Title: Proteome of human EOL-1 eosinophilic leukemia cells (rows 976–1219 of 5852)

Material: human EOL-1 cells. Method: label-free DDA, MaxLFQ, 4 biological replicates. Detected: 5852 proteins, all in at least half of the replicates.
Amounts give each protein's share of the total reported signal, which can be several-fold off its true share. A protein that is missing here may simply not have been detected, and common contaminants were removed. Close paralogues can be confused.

gene	name	share (ppm)
SRRM1	Serine/arginine repetitive matrix protein 1	190
SRCAP	Helicase SRCAP	190
ELMO1	Engulfment and cell motility protein 1	190
GEMIN5	Gem-associated protein 5	190
MAPK1	Mitogen-activated protein kinase 1	190
NUP98	Nuclear pore complex protein Nup98-Nup96	190
UNC13D	Protein unc-13 homolog D	190
SART1	U4/U6.U5 tri-snRNP-associated protein 1	190
SERPINB8	Serpin B8	190
DDX42	ATP-dependent RNA helicase DDX42	190
UNC45A	Protein unc-45 homolog A	190
ARHGAP17	Rho GTPase-activating protein 17	190
CYFIP1	Cytoplasmic FMR1-interacting protein 1	190
PCNP	PEST proteolytic signal-containing nuclear protein	190
CORO1C	Coronin-1C	190
H2AC21	Histone H2A type 2-B	190
STT3B	Dolichyl-diphosphooligosaccharide--protein glycosyltransferase subunit STT3B	190
PLEK	Pleckstrin	190
DPP7	Dipeptidyl peptidase 2	190
FNBP1	Formin-binding protein 1	190
DDX23	Probable ATP-dependent RNA helicase DDX23	190
ATXN2L	Ataxin-2-like protein	190
RECQL	ATP-dependent DNA helicase Q1	190
ATP1B3	Sodium/potassium-transporting ATPase subunit beta-3	190
DCTN2	Dynactin subunit 2	190
SNRPD1	Small nuclear ribonucleoprotein Sm D1	190
TMED10	Transmembrane emp24 domain-containing protein 10	190
RCSD1	CapZ-interacting protein	190
RTN4	Reticulon-4	190
PSMD4	26S proteasome non-ATPase regulatory subunit 4	190
MSH2	DNA mismatch repair protein Msh2	190
NSUN2	RNA cytosine C(5)-methyltransferase NSUN2	180
RPA2	Replication protein A 32 kDa subunit	180
TUBB8/TUBB8B	Tubulin beta-8 chain	180
AP3B1	AP-3 complex subunit beta-1	180
BAG2	BAG family molecular chaperone regulator 2	180
MYO18A	Unconventional myosin-XVIIIa	180
THOC2	THO complex subunit 2	180
NUP214	Nuclear pore complex protein Nup214	180
CYB5B	Cytochrome b5 type B	180
NAA10	N-alpha-acetyltransferase 10	180
BTF3L4	Transcription factor BTF3 homolog 4	180
CNPY2	Protein canopy homolog 2	180
PRSS57	Serine protease 57	180
ARHGAP4	Rho GTPase-activating protein 4	180
TXNDC17	Thioredoxin domain-containing protein 17	180
STK10	Serine/threonine-protein kinase 10	180
ERO1A	ERO1-like protein alpha	180
DCK	Deoxycytidine kinase	180
PPP2R2A	Serine/threonine-protein phosphatase 2A 55 kDa regulatory subunit B alpha isoform	180
NDUFS1	NADH-ubiquinone oxidoreductase 75 kDa subunit, mitochondrial	180
XPOT	Exportin-T	180
OGT	UDP-N-acetylglucosamine--peptide N-acetylglucosaminyltransferase 110 kDa subunit	180
OGDH	2-oxoglutarate dehydrogenase complex component E1	180
SORD	Sorbitol dehydrogenase	180
VPS13C	Intermembrane lipid transfer protein VPS13C	180
PPP6R1	Serine/threonine-protein phosphatase 6 regulatory subunit 1	180
ENSA	Alpha-endosulfine	180
ACADM	Medium-chain specific acyl-CoA dehydrogenase, mitochondrial	180
SARS1	Serine--tRNA ligase, cytoplasmic	180
DNAJC7	DnaJ homolog subfamily C member 7	180
LUC7L3	Luc7-like protein 3	180
SNRPD3	Small nuclear ribonucleoprotein Sm D3	180
PPP5C	Serine/threonine-protein phosphatase 5	180
LGALS9	Galectin-9	180
DYNC1LI1	Cytoplasmic dynein 1 light intermediate chain 1	180
XPNPEP1	Xaa-Pro aminopeptidase 1	180
PTK2B	Protein-tyrosine kinase 2-beta	180
LASP1	LIM and SH3 domain protein 1	180
CPSF2	Cleavage and polyadenylation specificity factor subunit 2	180
PABPC4	Polyadenylate-binding protein 4	170
ANXA7	Annexin A7	170
TIAL1	Nucleolysin TIAR	170
GTPBP4	GTP-binding protein 4	170
NRDC	Nardilysin	170
GET3	ATPase GET3	170
VAT1	Synaptic vesicle membrane protein VAT-1 homolog	170
TPP1	Tripeptidyl-peptidase 1	170
CSK	Tyrosine-protein kinase CSK	170
FUBP3	Far upstream element-binding protein 3	170
RBM4	RNA-binding protein 4	170
HLA-DRB1	HLA class II histocompatibility antigen, DRB1 beta chain	170
SNRPB/SNRPN	Small nuclear ribonucleoprotein-associated proteins B and B'	170
TMOD3	Tropomodulin-3	170
MTHFD2	Bifunctional methylenetetrahydrofolate dehydrogenase/cyclohydrolase, mitochondrial	170
DIS3	Exosome complex exonuclease RRP44	170
APMAP	Adipocyte plasma membrane-associated protein	170
COPE	Coatomer subunit epsilon	170
AKR1A1	Aldo-keto reductase family 1 member A1	170
COX6C	Cytochrome c oxidase subunit 6C	170
PCM1	Pericentriolar material 1 protein	170
SRSF9	Serine/arginine-rich splicing factor 9	170
OCIAD1	OCIA domain-containing protein 1	170
TPD52L2	Tumor protein D54	170
SF3B5	Splicing factor 3B subunit 5	170
PSMD8	26S proteasome non-ATPase regulatory subunit 8	170
SUPT6H	Transcription elongation factor SPT6	170
EHD1	EH domain-containing protein 1	170
CIAPIN1	Anamorsin	170
SLTM	SAFB-like transcription modulator	170
ARFGEF1	Brefeldin A-inhibited guanine nucleotide-exchange protein 1	170
ANXA11	Annexin A11	170
PRMT5	Protein arginine N-methyltransferase 5	170
VBP1	Prefoldin subunit 3	170
ELOC	Elongin-C	170
ERP44	Endoplasmic reticulum resident protein 44	170
MTCH2	Mitochondrial carrier homolog 2	170
MCMBP	Mini-chromosome maintenance complex-binding protein	170
UBXN7	UBX domain-containing protein 7	170
RPS27L	Ribosomal protein eS27-like	170
CARHSP1	Calcium-regulated heat-stable protein 1	170
UQCRQ	Cytochrome b-c1 complex subunit 8	170
SEC13	Protein SEC13 homolog	170
EIF1AY	Eukaryotic translation initiation factor 1A, Y-chromosomal	170
CBX5	Chromobox protein homolog 5	170
GRWD1	Glutamate-rich WD repeat-containing protein 1	170
SCRIB	Protein scribble homolog	170
OPA1	Dynamin-like GTPase OPA1, mitochondrial	170
SRSF5	Serine/arginine-rich splicing factor 5	170
WDR12	Ribosome biogenesis protein WDR12	170
CASP3	Caspase-3	170
XPO7	Exportin-7	160
SH3KBP1	SH3 domain-containing kinase-binding protein 1	160
USP24	Ubiquitin carboxyl-terminal hydrolase 24	160
TAF15	TATA-binding protein-associated factor 2N	160
DDX19A	ATP-dependent RNA helicase DDX19A	160
ATP6V1C1	V-type proton ATPase subunit C 1	160
SRPK1	SRSF protein kinase 1	160
MNDA	Myeloid cell nuclear differentiation antigen	160
BTK	Tyrosine-protein kinase BTK	160
USP10	Ubiquitin carboxyl-terminal hydrolase 10	160
SRP54	Signal recognition particle subunit SRP54	160
SRSF10	Serine/arginine-rich splicing factor 10	160
ETFB	Electron transfer flavoprotein subunit beta	160
MADD	MAP kinase-activating death domain protein	160
PACSIN2	Protein kinase C and casein kinase substrate in neurons protein 2	160
SMARCD2	SWI/SNF-related matrix-associated actin-dependent regulator of chromatin subfamily D member 2	160
BLMH	Bleomycin hydrolase	160
LIG1	DNA ligase 1	160
SMC2	Structural maintenance of chromosomes protein 2	160
MRTO4	mRNA turnover protein 4 homolog	160
SLK	STE20-like serine/threonine-protein kinase	160
SEC22B	Vesicle-trafficking protein SEC22b	160
DRG1	Developmentally-regulated GTP-binding protein 1	160
SPART	Spartin	160
GRHPR	Glyoxylate reductase/hydroxypyruvate reductase	160
ARHGEF6	Rho guanine nucleotide exchange factor 6	160
STK26	Serine/threonine-protein kinase 26	160
PGAM5	Serine/threonine-protein phosphatase PGAM5, mitochondrial	160
MAN2C1	Alpha-mannosidase 2C1	160
H2AX	Histone H2AX	160
TRMT10C	tRNA methyltransferase 10 homolog C	160
MANF	Mesencephalic astrocyte-derived neurotrophic factor	160
ITPA	Inosine triphosphate pyrophosphatase	160
NDUFS2	NADH dehydrogenase [ubiquinone] iron-sulfur protein 2, mitochondrial	160
RHOG	Rho-related GTP-binding protein RhoG	160
SART3	Spliceosome associated factor 3, U4/U6 recycling protein	160
DLST	Dihydrolipoyllysine-residue succinyltransferase component of 2-oxoglutarate dehydrogenase complex, mitochondrial	160
CPOX	Oxygen-dependent coproporphyrinogen-III oxidase, mitochondrial	160
TYMS	Thymidylate synthase	160
FTL	Ferritin light chain	160
HLA-B	HLA class I histocompatibility antigen, B alpha chain	160
VAV1	Proto-oncogene vav	160
MTHFD1L	Monofunctional C1-tetrahydrofolate synthase, mitochondrial	160
ANXA6	Annexin	160
CARS1	Cysteine--tRNA ligase, cytoplasmic	160
SFXN1	Sideroflexin-1	160
KCNAB2	Voltage-gated potassium channel subunit beta-2	160
GGH	Gamma-glutamyl hydrolase	160
ABRACL	Costars family protein ABRACL	160
NCKAP1L	Nck-associated protein 1-like	160
SUCLG2	Succinate--CoA ligase [GDP-forming] subunit beta, mitochondrial	160
CDC40	Pre-mRNA-processing factor 17	150
PRPF31	U4/U6 small nuclear ribonucleoprotein Prp31	150
PSMB3	Proteasome subunit beta type-3	150
SNRPE	Small nuclear ribonucleoprotein E	150
ATP5MG	ATP synthase F(0) complex subunit g, mitochondrial	150
CALU	Calumenin	150
YBX3	Y-box-binding protein 3	150
TSPO	Translocator protein	150
TXNRD1	Thioredoxin reductase 1, cytoplasmic	150
RPLP1	Large ribosomal subunit protein P1	150
LRRC40	Leucine-rich repeat-containing protein 40	150
PXK	PX domain-containing protein kinase-like protein	150
RUFY1	RUN and FYVE domain-containing protein 1	150
GLG1	Golgi apparatus protein 1	150
NMT1	Glycylpeptide N-tetradecanoyltransferase 1	150
RNASEH2B	Ribonuclease H2 subunit B	150
AFG3L2	Mitochondrial inner membrane m-AAA protease component AFG3L2	150
ACAA2	3-ketoacyl-CoA thiolase, mitochondrial	150
TBL1XR1	F-box-like/WD repeat-containing protein TBL1XR1	150
HAT1	Histone acetyltransferase type B catalytic subunit	150
PNPT1	Polyribonucleotide nucleotidyltransferase 1, mitochondrial	150
BYSL	Bystin	150
GAR1	H/ACA ribonucleoprotein complex subunit 1	150
PPAT	Amidophosphoribosyltransferase	150
NUDCD1	NudC domain-containing protein 1	150
SLC25A1	Tricarboxylate transport protein, mitochondrial	150
JPT1	Jupiter microtubule associated homolog 1	150
ETHE1	Persulfide dioxygenase ETHE1, mitochondrial	150
DPY30	Protein dpy-30 homolog	150
SMU1	WD40 repeat-containing protein SMU1	150
ARHGEF18	Rho guanine nucleotide exchange factor 18	150
CAPNS1	Calpain small subunit 1	150
SUCLG1	Succinate--CoA ligase [ADP/GDP-forming] subunit alpha, mitochondrial	150
CA8	Carbonic anhydrase-related protein	150
AP2A2	AP-2 complex subunit alpha-2	150
PLRG1	Pleiotropic regulator 1	150
FDPS	Farnesyl pyrophosphate synthase	150
SNRPB2	U2 small nuclear ribonucleoprotein B''	150
RB1	Retinoblastoma-associated protein	150
PTPN11	Tyrosine-protein phosphatase non-receptor type 11	150
SPN	Leukosialin	150
HGH1	Protein HGH1 homolog	150
PMPCB	Mitochondrial-processing peptidase subunit beta	150
ATL3	Atlastin-3	150
UFL1	E3 UFM1-protein ligase 1	150
CAB39	Calcium-binding protein 39	150
METAP2	Methionine aminopeptidase 2	150
NFKB1	Nuclear factor NF-kappa-B p105 subunit	150
RO60	RNA-binding protein RO60	150
CD44	CD44 antigen	150
BCCIP	BRCA2 and CDKN1A-interacting protein	150
SAR1A	Small COPII coat GTPase SAR1A	150
DYNC1I2	Cytoplasmic dynein 1 intermediate chain 2	150
SNX1	Sorting nexin-1	150
SEC23IP	SEC23-interacting protein	150
DDX39A	ATP-dependent RNA helicase DDX39A	150
HMGB3	High mobility group protein B3	150
TMED9	Transmembrane emp24 domain-containing protein 9	150
HEXA	Beta-hexosaminidase subunit alpha	150
CSNK2A1/CSNK2A3	Casein kinase II subunit alpha	140
RAB11FIP1	Rab11 family-interacting protein 1	140
GAPVD1	GTPase-activating protein and VPS9 domain-containing protein 1	140
CDV3	Protein CDV3 homolog	140
WDR43	WD repeat-containing protein 43	140
SSR1	Translocon-associated protein subunit alpha	140
TRIM4	E3 ubiquitin-protein ligase TRIM4	140
NDUFA8	NADH dehydrogenase [ubiquinone] 1 alpha subcomplex subunit 8	140
PES1	Pescadillo homolog	140
RPA3	Replication protein A 14 kDa subunit	140
PDHB	Pyruvate dehydrogenase E1 component subunit beta, mitochondrial	140
PDHA1	Pyruvate dehydrogenase E1 component subunit alpha, somatic form, mitochondrial	140
OXSR1	Serine/threonine-protein kinase OSR1	140